UBE2NL (UBIQUITIN_CONJUGAT_2 domain-containing protein) in Chlorocebus sabaeus

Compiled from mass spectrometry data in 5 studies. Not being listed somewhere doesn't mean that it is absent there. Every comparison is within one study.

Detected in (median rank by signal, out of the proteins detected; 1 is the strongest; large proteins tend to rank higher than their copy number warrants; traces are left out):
- COS-7 cells	rank 260 of 7900 (1 study)
- Vero E6 cells (Chlorocebus sabaeus with Severe acute respiratory syndrome coronavirus 2)	rank 600 of 1100 (4 studies, 360 to 3200)
- Vero E6 cells	rank 3200 of 6100 (1 study)